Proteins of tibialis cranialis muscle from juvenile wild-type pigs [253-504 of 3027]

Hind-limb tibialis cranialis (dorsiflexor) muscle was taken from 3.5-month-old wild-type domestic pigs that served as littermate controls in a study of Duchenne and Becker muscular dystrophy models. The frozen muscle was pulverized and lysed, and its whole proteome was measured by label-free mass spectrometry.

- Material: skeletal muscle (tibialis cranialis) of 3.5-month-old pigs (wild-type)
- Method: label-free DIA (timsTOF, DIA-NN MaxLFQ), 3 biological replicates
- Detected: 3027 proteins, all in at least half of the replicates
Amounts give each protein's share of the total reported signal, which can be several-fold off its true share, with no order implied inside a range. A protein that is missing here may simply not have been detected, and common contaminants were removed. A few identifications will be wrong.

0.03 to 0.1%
gene_name,protein
A0A287ADR1,glutathione transferase
ACADL,"Long-chain specific acyl-CoA dehydrogenase, mitochondrial"
ACSL1,Long-chain-fatty-acid--CoA ligase
ACTG2,"Actin gamma 2, smooth muscle"
ACTN1,Actinin alpha 1
ACTN4,Actinin alpha 4
AHNAK,
ANXA2,Annexin A2
ANXA6,Annexin
APOBEC2,mRNA(cytosine(6666)) deaminase
ARHGDIA,Rho GDP-dissociation inhibitor 1
ATP2A3,Sarcoplasmic/endoplasmic reticulum calcium ATPase 3
ATP5MG,"ATP synthase F(0) complex subunit g, mitochondrial"
ATP5MK,ATP synthase membrane subunit k
CACNA2D1,Calcium voltage-gated channel auxiliary subunit alpha2delta 1
CAP2,Adenylyl cyclase-associated protein
CAVIN1,Caveolae associated protein 1
CCT2,T-complex protein 1 subunit beta
COQ9,Ubiquinone biosynthesis protein
COX6A2,Cytochrome c oxidase subunit
CRAT,Carnitine O-acetyltransferase
CRIP2,Cysteine-rich protein 2
CUTA,Protein CutA
DHDH,"Trans-1,2-dihydrobenzene-1,2-diol dehydrogenase"
DLAT,Acetyltransferase component of pyruvate dehydrogenase complex
ECI1,
EEF1D,Elongation factor 1-delta
EIF5A,Translation initiation factor 5A C-terminal domain-containing protein
ELOB,Elongin-B
ETFB,Electron transfer flavoprotein subunit beta
GAMT,Guanidinoacetate N-methyltransferase
GATD3,Glutamine amidotransferase class 1 domain containing 3
GLRX,Glutaredoxin-1
GYS1,Glycogen [starch] synthase
H2AC11,
HIBADH,"3-hydroxyisobutyrate dehydrogenase, mitochondrial"
HSPA9,"Stress-70 protein, mitochondrial"
IMMT,MICOS complex subunit MIC60
KLHL40,Kelch like family member 40
LMNA,Prelamin-A/C
LYPLA2,palmitoyl-protein hydrolase
MIF,Macrophage migration inhibitory factor
MYOM3,Myomesin-3
NDUFA2,NADH dehydrogenase [ubiquinone] 1 alpha subcomplex subunit 2
NDUFAB1,Acyl carrier protein
NDUFB3,NADH dehydrogenase [ubiquinone] 1 beta subcomplex subunit 3
NDUFB4,NADH dehydrogenase [ubiquinone] 1 beta subcomplex subunit 4
NDUFS8,"NADH dehydrogenase [ubiquinone] iron-sulfur protein 8, mitochondrial"
NDUFV1,"NADH dehydrogenase [ubiquinone] flavoprotein 1, mitochondrial"
NID1,Nidogen-1
NIPSNAP2,Nipsnap homolog 2
NME2,Nucleoside diphosphate kinase B
NME3,Nucleoside diphosphate kinase
NNT,"NAD(P) transhydrogenase, mitochondrial"
OGDH,2-oxoglutarate dehydrogenase complex component E1
ORM1,Alpha-1-acid glycoprotein
PC,Pyruvate carboxylase
PCMT1,Protein-L-isoaspartate(D-aspartate) O-methyltransferase
PDHX,Dihydrolipoamide acetyltransferase component of pyruvate dehydrogenase complex
PDPR,"Pyruvate dehydrogenase phosphatase regulatory subunit, mitochondrial"
PGP,Glycerol-3-phosphate phosphatase
PPP2R1A,Serine/threonine-protein phosphatase 2A 65 kDa regulatory subunit A alpha isoform
PRDX1,Peroxiredoxin-1
PVALB,Parvalbumin
RACK1,Small ribosomal subunit protein RACK1
RAN,GTP-binding nuclear protein Ran
RTN2,Reticulon
RTN4,Reticulon
RUVBL2,RuvB-like helicase
SDHA,"Succinate dehydrogenase [ubiquinone] flavoprotein subunit, mitochondrial"
SLC25A11,Mitochondrial 2-oxoglutarate/malate carrier protein
STIP1,Stress-induced-phosphoprotein 1
STRAP,Serine-threonine kinase receptor-associated protein
SUCLA2,"Succinate--CoA ligase [ADP-forming] subunit beta, mitochondrial"
SYNPO2L,Synaptopodin 2 like
SYPL2,Synaptophysin like 2
TIMM13,Mitochondrial import inner membrane translocase subunit
TMOD1,Tropomodulin-1
TPD52,Tumor protein D52
TTR,Transthyretin
UBE2V1,Ubiquitin conjugating enzyme E2 V1
UQCRB,
UQCRFS1,"Ubiquinol-cytochrome c reductase, Rieske iron-sulfur polypeptide 1"
VDAC2,Non-selective voltage-gated ion channel VDAC2
WDR1,WD repeat-containing protein 1
YWHAZ,14-3-3 protein zeta/delta

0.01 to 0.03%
gene,name
A0A287A0X6,Laminin G domain-containing protein
A0A287ARG2,UBC core domain-containing protein
A0A8W4FPY6,
A2M,Alpha-2-macroglobulin
ACAA2,"3-ketoacyl-CoA thiolase, mitochondrial"
ACTBL2,Actin beta like 2
ACY1,Aminoacylase-1
ACYP2,Acylphosphatase-2
ADH5,S-(hydroxymethyl)glutathione dehydrogenase
ADIPOQ,"Adiponectin, C1Q and collagen domain containing"
ALDH9A1,4-trimethylaminobutyraldehyde dehydrogenase
ASL,Argininosuccinate lyase
AUH,AU RNA binding methylglutaconyl-CoA hydratase
BAG3,
BAG5,BAG family molecular chaperone regulator 5
BLVRB,Flavin reductase (NADPH)
CACNB1,Voltage-dependent L-type calcium channel subunit beta-1
CAMK2D,calcium/calmodulin-dependent protein kinase
CAPN3,Calpain-3
CCT6A,Chaperonin containing TCP1 subunit 6A
CHMP4B,Charged multivesicular body protein 4B
COL14A1,Collagen alpha-1(XIV) chain
COL1A1,Collagen alpha-1(I) chain preproprotein
COL1A2,Collagen type I alpha 2 chain
COL6A1,Collagen alpha-1(VI) chain
COL6A2,Collagen alpha-2(VI) chain
COL6A3,Collagen alpha-3(VI) chain
COPS6,COP9 signalosome complex subunit 6
COQ8A,"Atypical kinase COQ8A, mitochondrial"
COX17,Cytochrome c oxidase copper chaperone
DENR,Density-regulated protein
DHRS7C,Dehydrogenase/reductase SDR family member 7C
DMD,Dystrophin
DPT,Dermatopontin
DUSP3,Dual specificity protein phosphatase
ECHS1,"Enoyl-CoA hydratase, mitochondrial"
EEF1B,Elongation factor 1-beta
EEF1G,Elongation factor 1-gamma
EFL1,Elongation factor-like GTPase 1
EIF1,Eukaryotic translation initiation factor 1
EIF4A1,RNA helicase
EIF4A2,RNA helicase
EIF4H,Eukaryotic translation initiation factor 4H
ELOC,Elongin-C
FABP3,"Fatty acid-binding protein, heart"
FABP4,"Fatty acid-binding protein, adipocyte"
FAM107B,Family with sequence similarity 107 member B
FGA,Fibrinogen alpha chain
FGB,Fibrinogen beta chain
GC,Vitamin D-binding protein
GPD1L,Glycerol-3-phosphate dehydrogenase [NAD(+)]
GSN,Gelsolin
HAGH,"Hydroxyacylglutathione hydrolase, mitochondrial"
HMCN2,Hemicentin-2
HMGB1,High mobility group protein B1
HNRNPA2B1,Heterogeneous nuclear ribonucleoproteins A2/B1
HPX,Hemopexin
HRG,Histidine-rich glycoprotein
HSP90B1,Endoplasmin
HSPB8,Heat shock protein beta-8
IDH3B,"Isocitrate dehydrogenase [NAD] subunit, mitochondrial"
IDH3G,"Isocitrate dehydrogenase [NAD] subunit, mitochondrial"
INHCA,Inhibitor of carbonic anhydrase
IPO5,Importin 5
IVD,"Isovaleryl-CoA dehydrogenase, mitochondrial"
JSRP1,Junctional sarcoplasmic reticulum protein 1
KYAT3,Kynurenine--oxoglutarate transaminase 3
LAP3,Cytosol aminopeptidase
LOC100622246,Carbonyl reductase (NADPH)
LOC100624149,Eukaryotic translation initiation factor 2 subunit 3
LOC106510200,Glutathione S-transferase
LOC110255331,Uncharacterized protein
LOC110258309,Uncharacterized protein
LOC396685,Serpin domain-containing protein
MAN2A2,Alpha-mannosidase
MICOS13,MICOS complex subunit MIC13
MYLK,"Myosin light chain kinase, smooth muscle"
MYLK2,Myosin light chain kinase 2
MYO1C,Unconventional myosin-Ic
NACA,Nascent polypeptide associated complex subunit alpha
NAGA,Alpha-galactosidase
NDRG2,Protein NDRG2
NDUFA10,"NADH dehydrogenase [ubiquinone] 1 alpha subcomplex subunit 10, mitochondrial"
NDUFA12,NADH dehydrogenase [ubiquinone] 1 alpha subcomplex subunit 12
NDUFA9,"NADH dehydrogenase [ubiquinone] 1 alpha subcomplex subunit 9, mitochondrial"
NDUFB10,NADH dehydrogenase [ubiquinone] 1 beta subcomplex subunit 10
NDUFB11,"NADH dehydrogenase [ubiquinone] 1 beta subcomplex subunit 11, mitochondrial"
NDUFB5,"NADH dehydrogenase [ubiquinone] 1 beta subcomplex subunit 5, mitochondrial"
NDUFB9,NADH dehydrogenase [ubiquinone] 1 beta subcomplex subunit 9
NDUFC2,NADH dehydrogenase [ubiquinone] 1 subunit C2
NDUFS2,"NADH dehydrogenase [ubiquinone] iron-sulfur protein 2, mitochondrial"
NDUFS4,"NADH dehydrogenase [ubiquinone] iron-sulfur protein 4, mitochondrial"
NDUFS5,NADH dehydrogenase [ubiquinone] iron-sulfur protein 5
NDUFS6,"NADH dehydrogenase [ubiquinone] iron-sulfur protein 6, mitochondrial"
NDUFS7,"NADH dehydrogenase [ubiquinone] iron-sulfur protein 7, mitochondrial"
NDUFV3,NADH:ubiquinone oxidoreductase subunit V3
NHLRC2,NHL repeat-containing protein 2
NUTF2,Nuclear transport factor 2
OLA1,Obg-like ATPase 1
OXCT1,"Succinyl-CoA:3-ketoacid coenzyme A transferase 1, mitochondrial"
P4HB,Protein disulfide-isomerase
PA2G4,Proliferation-associated protein 2G4
PACSIN3,Protein kinase C and casein kinase substrate in neurons 3
PARVA,Parvin alpha
PCYOX1,Prenylcysteine oxidase 1
PDCD5,Programmed cell death protein 5
PDIA3,Protein disulfide-isomerase
PDLIM1,PDZ and LIM domain 1
PFN2,Profilin
PHB1,Prohibitin
PHB2,Prohibitin
PHKB,Phosphorylase b kinase regulatory subunit
PHKG1,phosphorylase kinase
PHPT1,14 kDa phosphohistidine phosphatase
PNPO,Pyridoxine-5'-phosphate oxidase
PPIB,Peptidyl-prolyl cis-trans isomerase
PPP1R16A,Alanine aminotransferase 1
PPP1R1A,Protein phosphatase 1 regulatory subunit 1A
PPP2CB,Serine/threonine-protein phosphatase
PPP3CA,Serine/threonine-protein phosphatase
PPP3CB,Serine/threonine-protein phosphatase
PRELP,Prolargin
PRKAR1A,cAMP-dependent protein kinase type I-alpha regulatory subunit
PRKAR2A,cAMP-dependent protein kinase type II-alpha regulatory subunit
PSMA5,Proteasome subunit alpha type
PSMB4,Proteasome subunit beta
PSMB6,Proteasome subunit beta
PSMD4,26S proteasome non-ATPase regulatory subunit 4
RAB35,Ras-related protein Rab-35
RPL11,Large ribosomal subunit protein uL5
RPL13,60S ribosomal protein L13
RPL23A,Large ribosomal subunit protein uL23
RPL27A,Large ribosomal subunit protein uL15
RPL31,Large ribosomal subunit protein eL31
RPL7,Large ribosomal subunit protein uL30
RPLP0,Large ribosomal subunit protein uL10
RPS18,Small ribosomal subunit protein uS13
RPS26,Small ribosomal subunit protein eS26
RPS28,Small ribosomal subunit protein eS28
RPS3,Small ribosomal subunit protein uS3
RPS6,40S ribosomal protein S6
RPSA,Small ribosomal subunit protein uS2
RTCA,RNA 3'-terminal phosphate cyclase
RYR1,Ryanodine receptor 1
SAR1B,Small COPII coat GTPase SAR1B
SERBP1,Plasminogen activator inhibitor 1 RNA-binding protein isoform 1
SERPINC1,Antithrombin-III
SH3BGR,SH3 domain binding glutamate rich protein
SLC25A12,Solute carrier family 25 member 12
ST13,ST13 Hsp70 interacting protein
STBD1,Starch-binding domain-containing protein 1
SUCLG2,"Succinate--CoA ligase [GDP-forming] subunit beta, mitochondrial"
SUMO3,Small ubiquitin-related modifier
SYNCRIP,Synaptotagmin binding cytoplasmic RNA interacting protein
SYNPO,Synaptopodin
TAGLN,Transgelin
TIMM44,Mitochondrial import inner membrane translocase subunit TIM44
UBA1,Ubiquitin-like modifier-activating enzyme 1
UBE2D2,Ubiquitin-conjugating enzyme E2 D2
UBE2NL,Ubiquitin conjugating enzyme E2 N
UCHL3,Ubiquitin carboxyl-terminal hydrolase
UFD1,Ubiquitin recognition factor in ER-associated degradation protein 1
VCL,Vinculin
VDAC3,Non-selective voltage-gated ion channel VDAC3
WDR37,WD repeat-containing protein 37
YBX3,Y-box binding protein 3